# Omental visceral versus abdominal subcutaneous adipose tissue in severe obesity

Paired biopsies of omental visceral fat and abdominal subcutaneous fat were taken from the same adults with severe obesity during bariatric surgery. Whole-tissue proteomes of the two depots were compared by label-free mass spectrometry. Visceral fat drains to the liver and is more strongly linked to metabolic disease. The omentum is also covered by a mesothelial cell layer that subcutaneous fat lacks.

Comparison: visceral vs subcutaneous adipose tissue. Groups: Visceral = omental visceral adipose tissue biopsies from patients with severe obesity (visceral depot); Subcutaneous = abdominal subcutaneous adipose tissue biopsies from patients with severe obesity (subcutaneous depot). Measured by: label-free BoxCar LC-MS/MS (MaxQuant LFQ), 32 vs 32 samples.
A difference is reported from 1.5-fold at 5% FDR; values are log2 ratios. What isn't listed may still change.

Of 2426 proteins tested, 99 were higher and 146 lower in “Visceral” than in “Subcutaneous”.

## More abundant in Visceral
Keratin, type II cytoskeletal 8 (KRT8): +7.6, 26/26 agree; Keratin, type I cytoskeletal 19 (KRT19): +5.7, 21/21 agree; Collagen alpha-1(XIV) chain (COL14A1): +5.0, 31/31 agree; Olfactomedin-like protein 1 (OLFML1): +3.0, 25/26 agree; Asporin (ASPN): +2.6, 31/32 agree; D-3-phosphoglycerate dehydrogenase (PHGDH): +2.4, 32/32 agree; Cytosolic 10-formyltetrahydrofolate dehydrogenase (ALDH1L1): +2.1, 32/32 agree; Mimecan (OGN): +2.0, 32/32 agree; Keratin, type I cytoskeletal 18 (KRT18): +2.0, 14/18 agree; Ezrin (EZR): +1.7, 24/26 agree; Prostacyclin synthase (PTGIS): +1.7, 26/27 agree; Myosin-11 (MYH11): +1.6, 26/32 agree; Keratin, type II cytoskeletal 7 (KRT7): +1.5, 18/24 agree; Annexin A3 (ANXA3): +1.5, 32/32 agree; Acetyl-CoA carboxylase 2 (ACACB): +1.5, 32/32 agree; Tenascin-X (TNXB): +1.5, 32/32 agree; Gamma-adducin (ADD3): +1.4, 27/28 agree; Serum amyloid P-component (APCS): +1.4, 30/32 agree; Polyunsaturated fatty acid lipoxygenase ALOX15 (ALOX15): +1.4, 12/12 agree.
Glycerol-3-phosphate dehydrogenase, mitochondrial (GPD2): +1.4, 30/31 agree; Dihydropyrimidinase-related protein 3 (DPYSL3): +1.4, 29/32 agree; Methylmalonate-semialdehyde/malonate-semialdehyde dehydrogenase [acylating], mitochondrial (ALDH6A1): +1.3, 30/32 agree; cAMP-dependent protein kinase type II-beta regulatory subunit (PRKAR2B): +1.2, 32/32 agree; 5'-nucleotidase (NT5E): +1.2, 17/19 agree; Medium-chain acyl-CoA ligase ACSF2, mitochondrial (ACSF2): +1.2, 26/30 agree; High mobility group protein B1 (HMGB1/HMGB1P1): +1.2, 31/32 agree; Succinate-semialdehyde dehydrogenase, mitochondrial (ALDH5A1): +1.2, 24/31 agree; Electron transfer flavoprotein subunit beta (ETFB): +1.1, 32/32 agree; NADH dehydrogenase [ubiquinone] flavoprotein 2, mitochondrial (NDUFV2): +1.1, 28/28 agree; Creatine kinase B-type (CKB): +1.1, 31/32 agree; ABC-type organic anion transporter ABCA8 (ABCA8): +1.1, 20/20 agree; Band 4.1-like protein 2 (EPB41L2): +1.1, 32/32 agree; Protein NDRG1 (NDRG1): +1.1, 30/32 agree; Sepiapterin reductase (SPR): +1.0, 14/15 agree; Laminin subunit beta-1 (LAMB1): +1.0, 30/32 agree; Aldehyde dehydrogenase 1A1 (ALDH1A1): +1.0, 32/32 agree; Biglycan (BGN): +1.0, 29/32 agree; Glutathione S-transferase Mu 3 (GSTM3): +1.0, 28/32 agree.
Guanine nucleotide-binding protein G(I)/G(S)/G(O) subunit gamma-12 (GNG12): +1.0, 28/32 agree; Puromycin-sensitive aminopeptidase (NPEPPS): +1.0, 31/32 agree; Propionyl-CoA carboxylase beta chain, mitochondrial (PCCB): +0.9, 27/31 agree; Serpin B6 (SERPINB6): +0.9, 32/32 agree; Methyl-CpG-binding protein 2 (MECP2): +0.9, 29/32 agree; Glycerol-3-phosphate acyltransferase 1, mitochondrial (GPAM): +0.9, 30/32 agree; NADH-ubiquinone oxidoreductase 75 kDa subunit, mitochondrial (NDUFS1): +0.9, 30/32 agree; CB1 cannabinoid receptor-interacting protein 1 (CNRIP1): +0.9, 14/15 agree; Dolichyl-diphosphooligosaccharide--protein glycosyltransferase subunit STT3A (STT3A): +0.9, 18/20 agree; NADH dehydrogenase [ubiquinone] 1 alpha subcomplex subunit 9, mitochondrial (NDUFA9): +0.9, 31/32 agree; Alpha-adducin (ADD1): +0.8, 25/32 agree; NADH dehydrogenase [ubiquinone] 1 alpha subcomplex subunit 12 (NDUFA12): +0.8, 24/28 agree; Filamin-C (FLNC): +0.8, 28/32 agree; Large ribosomal subunit protein uL16 (RPL10): +0.8, 31/32 agree; Microsomal glutathione S-transferase 1 (MGST1): +0.8, 29/32 agree; Mitochondrial amidoxime reducing component 2 (MTARC2): +0.8, 22/24 agree; Fibrillin-1 (FBN1): +0.8, 25/32 agree; Heat shock 70 kDa protein 1B (HSPA1B/HSPA1A): +0.8, 32/32 agree; Enoyl-CoA hydratase domain-containing protein 3, mitochondrial (ECHDC3): +0.8, 16/20 agree.
Succinate--CoA ligase [ADP-forming] subunit beta, mitochondrial (SUCLA2): +0.8, 26/32 agree; Lymphatic vessel endothelial hyaluronic acid receptor 1 (LYVE1): +0.8, 5/5 agree; Electron transfer flavoprotein subunit alpha, mitochondrial (ETFA): +0.8, 32/32 agree; Histone H1.10 (H1-10): +0.8, 28/30 agree; Tubulin polymerization-promoting protein family member 3 (TPPP3): +0.7, 14/15 agree; Rab GDP dissociation inhibitor alpha (GDI1): +0.7, 29/32 agree; Hydroxyacyl-coenzyme A dehydrogenase, mitochondrial (HADH): +0.7, 30/32 agree; Spliceosome RNA helicase DDX39B (DDX39B): +0.7, 27/32 agree; All-trans-retinol dehydrogenase [NAD(+)] ADH1B (ADH1B): +0.7, 30/32 agree; NADH dehydrogenase [ubiquinone] iron-sulfur protein 3, mitochondrial (NDUFS3): +0.7, 30/32 agree; Leukotriene A-4 hydrolase (LTA4H): +0.7, 31/32 agree; Poly(rC)-binding protein 2 (PCBP2): +0.7, 30/31 agree; NADH dehydrogenase [ubiquinone] flavoprotein 1, mitochondrial (NDUFV1): +0.7, 30/32 agree; Electron transfer flavoprotein-ubiquinone oxidoreductase, mitochondrial (ETFDH): +0.7, 26/32 agree; Folate receptor beta (FOLR2): +0.7, 22/25 agree; Medium-chain specific acyl-CoA dehydrogenase, mitochondrial (ACADM): +0.7, 28/32 agree; Heterogeneous nuclear ribonucleoprotein H3 (HNRNPH3): +0.7, 20/24 agree; Large ribosomal subunit protein eL20 (RPL18A): +0.7, 23/31 agree; Four and a half LIM domains protein 1 (FHL1): +0.7, 27/32 agree.
Myosin-10 (MYH10): +0.7, 26/32 agree; Small ribosomal subunit protein uS8 (RPS15A): +0.6, 24/28 agree; Cytochrome c oxidase subunit 3 (MT-CO3): +0.6, 12/15 agree; Large ribosomal subunit protein eL24 (RPL24): +0.6, 15/16 agree; Lamin-B2 (LMNB2): +0.6, 32/32 agree; Delta-1-pyrroline-5-carboxylate dehydrogenase, mitochondrial (ALDH4A1): +0.6, 28/32 agree; Ferroptosis suppressor protein 1 (AIFM2): +0.6, 28/32 agree; Na(+)/H(+) exchange regulatory cofactor NHE-RF1 (NHERF1): +0.6, 9/12 agree; Estradiol 17-beta-dehydrogenase 11 (HSD17B11): +0.6, 17/20 agree; Probable ATP-dependent RNA helicase DDX17 (DDX17): +0.6, 27/31 agree; Glutathione peroxidase 3 (GPX3): +0.6, 27/32 agree; Heat shock protein beta-1 (HSPB1): +0.6, 32/32 agree; Small ribosomal subunit protein eS6 (RPS6): +0.6, 23/29 agree; Small ribosomal subunit protein eS8 (RPS8): +0.6, 26/30 agree; Mitochondrial amidoxime-reducing component 1 (MTARC1): +0.6, 27/32 agree; Cytoskeleton-associated protein 4 (CKAP4): +0.6, 24/32 agree; Cytochrome c oxidase subunit 5B, mitochondrial (COX5B): +0.6, 20/26 agree; Catenin delta-1 (CTNND1): +0.6, 21/27 agree; Large ribosomal subunit protein uL3 (RPL3): +0.6, 29/32 agree.
Dihydropteridine reductase (QDPR): +0.6, 30/32 agree; Succinate--CoA ligase [ADP/GDP-forming] subunit alpha, mitochondrial (SUCLG1): +0.6, 25/32 agree; Alcohol dehydrogenase 1C (ADH1C): +0.6, 22/27 agree.

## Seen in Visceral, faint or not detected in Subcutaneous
Olfactomedin-like protein 3 (OLFML3): 27/32 replicates.

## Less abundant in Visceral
Collagen alpha-1(III) chain (COL3A1): -3.1, 32/32 agree; Spectrin alpha chain, erythrocytic 1 (SPTA1): -2.8, 29/32 agree; Golgi-associated plant pathogenesis-related protein 1 (GLIPR2): -2.2, 31/31 agree; Hemoglobin subunit gamma-1 (HBG1): -2.1, 25/26 agree; Protein 4.2 (EPB42): -2.1, 29/32 agree; Ral GTPase-activating protein subunit alpha-2 (RALGAPA2): -2.0, 10/13 agree; Polyribonucleotide nucleotidyltransferase 1, mitochondrial (PNPT1): -2.0, 17/18 agree; Spectrin beta chain, erythrocytic (SPTB): -2.0, 28/32 agree; Collagen alpha-3(V) chain (COL5A3): -1.8, 24/26 agree; Ankyrin-1 (ANK1): -1.8, 29/32 agree; Carbonic anhydrase 1 (CA1): -1.8, 29/32 agree; Hemoglobin subunit delta (HBD): -1.8, 29/32 agree; Carboxypeptidase M (CPM): -1.7, 32/32 agree; Hemoglobin subunit beta (HBB): -1.6, 30/32 agree; Hemoglobin subunit alpha (HBA1): -1.6, 30/32 agree; Translocation protein SEC63 homolog (SEC63): -1.6, 19/26 agree; Periostin (POSTN): -1.6, 32/32 agree; Probable cysteine--tRNA ligase, mitochondrial (CARS2): -1.6, 14/14 agree; Carbonic anhydrase 2 (CA2): -1.6, 29/32 agree.
Protein 4.1 (EPB41): -1.5, 28/32 agree; Band 3 anion transport protein (SLC4A1): -1.4, 29/32 agree; Plexin-B1 (PLXNB1): -1.4, 7/7 agree; Inter-alpha-trypsin inhibitor heavy chain H5 (ITIH5): -1.4, 32/32 agree; GDP-L-fucose synthase (GFUS): -1.3, 6/8 agree; Fructose-bisphosphate aldolase C (ALDOC): -1.3, 30/32 agree; Purine nucleoside phosphorylase (PNP): -1.3, 29/32 agree; Thymidine phosphorylase (TYMP): -1.2, 32/32 agree; Delta-sarcoglycan (SGCD): -1.2, 27/29 agree; Inositol 1,4,5-trisphosphate-gated calcium channel ITPR2 (ITPR2): -1.2, 25/28 agree; Sulfite oxidase, mitochondrial (SUOX): -1.1, 23/24 agree; Peroxisomal acyl-coenzyme A oxidase 1 (ACOX1): -1.1, 27/28 agree; Gamma-sarcoglycan (SGCG): -1.1, 20/23 agree; Bisphosphoglycerate mutase (BPGM): -1.1, 24/29 agree; Fibromodulin (FMOD): -1.1, 23/26 agree; Chloride intracellular channel protein 6 (CLIC6): -1.1, 19/21 agree; Arf-GAP domain and FG repeat-containing protein 1 (AGFG1): -1.1, 7/8 agree; Integrin alpha-V (ITGAV): -1.1, 26/32 agree; Lactotransferrin (LTF): -1.1, 21/25 agree.
Carnitine O-acetyltransferase (CRAT): -1.0, 22/30 agree; Chondroitin sulfate proteoglycan 4 (CSPG4): -1.0, 30/32 agree; von Willebrand factor A domain-containing protein 1 (VWA1): -1.0, 27/30 agree; DmX-like protein 1 (DMXL1): -1.0, 6/8 agree; Fibrinogen alpha chain (FGA): -1.0, 24/32 agree; SPARC (SPARC): -1.0, 30/31 agree; Peroxiredoxin-2 (PRDX2): -1.0, 27/32 agree; Neprilysin (MME): -1.0, 22/25 agree; Porphobilinogen deaminase (HMBS): -1.0, 8/9 agree; Cordon-bleu protein-like 1 (COBLL1): -1.0, 16/18 agree; Collagen alpha-1(I) chain (COL1A1): -0.9, 26/32 agree; Apolipoprotein E (APOE): -0.9, 28/32 agree; Collagen alpha-2(V) chain (COL5A2): -0.9, 24/27 agree; Serine/threonine-protein phosphatase CPPED1 (CPPED1): -0.9, 20/22 agree; Protein ABHD15 (ABHD15): -0.9, 6/7 agree; Unconventional myosin-Id (MYO1D): -0.9, 22/24 agree; Flavin reductase (NADPH) (BLVRB): -0.9, 26/32 agree; Alpha-2-macroglobulin receptor-associated protein (LRPAP1): -0.9, 22/26 agree; Aldo-keto reductase family 1 member C3 (AKR1C3): -0.9, 25/32 agree.
Protein DDI1 homolog 2 (DDI2): -0.9, 12/16 agree; 1-phosphatidylinositol 4,5-bisphosphate phosphodiesterase delta-1 (PLCD1): -0.9, 31/31 agree; Protein sel-1 homolog 1 (SEL1L): -0.9, 29/30 agree; Dual specificity mitogen-activated protein kinase kinase 1 (MAP2K1): -0.9, 24/30 agree; Heme oxygenase 1 (HMOX1): -0.9, 14/19 agree; 3-ketoacyl-CoA thiolase, peroxisomal (ACAA1): -0.9, 30/32 agree; Acyl-CoA dehydrogenase family member 11 (ACAD11): -0.9, 11/13 agree; Microtubule-associated protein RP/EB family member 1 (MAPRE1): -0.9, 30/31 agree; Protein S100-A4 (S100A4): -0.9, 29/32 agree; Glutathione hydrolase 5 proenzyme (GGT5): -0.8, 28/31 agree; Cathepsin Z (CTSZ): -0.8, 6/6 agree; Dystrophin (DMD): -0.8, 27/32 agree; 26S proteasome non-ATPase regulatory subunit 9 (PSMD9): -0.8, 15/18 agree; Rab3 GTPase-activating protein catalytic subunit (RAB3GAP1): -0.8, 7/8 agree; Phospholipase A-2-activating protein (PLAA): -0.8, 8/9 agree; Collagen alpha-3(VI) chain (COL6A3): -0.8, 32/32 agree; Hypoxanthine-guanine phosphoribosyltransferase (HPRT1): -0.8, 27/28 agree; Peroxisomal trans-2-enoyl-CoA reductase (PECR): -0.8, 29/29 agree; Lanosterol synthase (LSS): -0.8, 26/31 agree.
Gem-associated protein 5 (GEMIN5): -0.8, 8/11 agree; Calpain-5 (CAPN5): -0.8, 9/12 agree; KN motif and ankyrin repeat domain-containing protein 3 (KANK3): -0.8, 10/10 agree; Integrin alpha-6 (ITGA6): -0.8, 27/32 agree; Starch-binding domain-containing protein 1 (STBD1): -0.8, 30/32 agree; Aldo-keto reductase family 1 member C1 (AKR1C1): -0.8, 29/32 agree; DNA-directed RNA polymerase II subunit RPB2 (POLR2B): -0.8, 15/19 agree; Beta-galactosidase (GLB1): -0.8, 5/6 agree; Fibrinogen beta chain (FGB): -0.8, 24/32 agree; Adenosine kinase (ADK): -0.8, 30/30 agree; ADP-dependent glucokinase (ADPGK): -0.7, 21/26 agree; Inner nuclear membrane protein Man1 (LEMD3): -0.7, 8/9 agree; CXADR-like membrane protein (CLMP): -0.7, 19/20 agree; Nesprin-3 (SYNE3): -0.7, 19/24 agree; FH1/FH2 domain-containing protein 1 (FHOD1): -0.7, 13/17 agree; V-type proton ATPase catalytic subunit A (ATP6V1A): -0.7, 31/32 agree; 26S proteasome non-ATPase regulatory subunit 14 (PSMD14): -0.7, 17/22 agree; Ribose-5-phosphate isomerase (RPIA): -0.7, 18/21 agree; SUN domain-containing protein 2 (SUN2): -0.7, 28/30 agree.
Biotinidase (BTD): -0.7, 10/13 agree; Collagen alpha-2(VI) chain (COL6A2): -0.7, 31/32 agree; Alpha-soluble NSF attachment protein (NAPA): -0.7, 28/32 agree; Collagen alpha-1(VI) chain (COL6A1): -0.7, 30/32 agree; Putative lipid scramblase CLPTM1 (CLPTM1): -0.7, 10/12 agree; Nesprin-1 (SYNE1): -0.7, 23/30 agree; Obg-like ATPase 1 (OLA1): -0.7, 29/32 agree; Dehydrogenase/reductase SDR family member 1 (DHRS1): -0.7, 19/23 agree; Arginine--tRNA ligase, cytoplasmic (RARS1): -0.7, 23/28 agree; Glutaredoxin-3 (GLRX3): -0.7, 24/29 agree; Anoctamin-10 (ANO10): -0.7, 13/16 agree; Receptor-type tyrosine-protein phosphatase mu (PTPRM): -0.7, 9/12 agree; Ribose-phosphate pyrophosphokinase 1 (PRPS1): -0.7, 23/29 agree; Hexokinase-1 (HK1): -0.7, 28/32 agree; Bcl-2-associated transcription factor 1 (BCLAF1): -0.7, 17/20 agree; Mannosyl-oligosaccharide glucosidase (MOGS): -0.7, 25/30 agree; Cytochrome b5 (CYB5A): -0.7, 32/32 agree; Aldo-keto reductase family 1 member C2 (AKR1C2): -0.7, 27/32 agree; Serine beta-lactamase-like protein LACTB, mitochondrial (LACTB): -0.7, 13/14 agree.
Peptidyl-prolyl cis-trans isomerase FKBP5 (FKBP5): -0.7, 21/27 agree; Ubiquitin carboxyl-terminal hydrolase isozyme L3 (UCHL3): -0.7, 16/19 agree; DCN1-like protein 3 (DCUN1D3): -0.7, 10/12 agree; CD276 antigen (CD276): -0.7, 14/17 agree; Ubiquitin carboxyl-terminal hydrolase 14 (USP14): -0.7, 27/32 agree; Regulator of chromosome condensation (RCC1): -0.7, 8/10 agree; HLA class II histocompatibility antigen, DRB1 beta chain (HLA-DRB1): -0.7, 24/32 agree; Aminopeptidase N (ANPEP): -0.7, 28/29 agree; Tryptase alpha/beta-1 (TPSAB1/TPSB2): -0.7, 29/32 agree; Dystroglycan 1 (DAG1): -0.6, 29/32 agree; Abl interactor 1 (ABI1): -0.6, 13/14 agree; Solute carrier family 2, facilitated glucose transporter member 1 (SLC2A1): -0.6, 18/23 agree; Stomatin (STOM): -0.6, 28/32 agree; Endosialin (CD248): -0.6, 12/15 agree; Fibrinogen gamma chain (FGG): -0.6, 23/32 agree; UV excision repair protein RAD23 homolog A (RAD23A): -0.6, 26/29 agree; Peroxisomal biogenesis factor 19 (PEX19): -0.6, 18/24 agree; Complement factor D (CFD): -0.6, 23/26 agree; Glutamine synthetase (GLUL): -0.6, 17/21 agree.
Endoplasmic reticulum aminopeptidase 2 (ERAP2): -0.6, 10/14 agree; Collagen alpha-1(XV) chain (COL15A1): -0.6, 32/32 agree; Saccharopine dehydrogenase-like oxidoreductase (SCCPDH): -0.6, 28/32 agree; CD44 antigen (CD44): -0.6, 26/31 agree; Proteasome subunit beta type-6 (PSMB6): -0.6, 22/25 agree; Protein S100-A16 (S100A16): -0.6, 24/30 agree; GDH/6PGL endoplasmic bifunctional protein (H6PD): -0.6, 27/32 agree; Adenylosuccinate lyase (ADSL): -0.6, 18/20 agree; Nesprin-2 (SYNE2): -0.6, 21/29 agree; Neurogenic locus notch homolog protein 2 (NOTCH2): -0.6, 9/10 agree; Protein transport protein Sec16A (SEC16A): -0.6, 14/17 agree; CAAX prenyl protease 1 homolog (ZMPSTE24): -0.6, 19/21 agree; Proteasome subunit beta type-5 (PSMB5): -0.6, 28/32 agree.

The keratins 8, 18, 19 and 7 are far higher in visceral fat, most likely because of the mesothelial layer covering the omentum rather than a change in adipocytes. The matrix proteins collagen XIV, asporin and mimecan are also higher in the visceral depot, while collagen III, periostin and carboxypeptidase M are higher in the subcutaneous depot. Many proteins lower in visceral fat are red-cell components (haemoglobins, erythrocyte spectrins, band 3, ankyrin-1, protein 4.2, carbonic anhydrase 1), which likely reflects more blood in the subcutaneous biopsies rather than a property of the fat itself.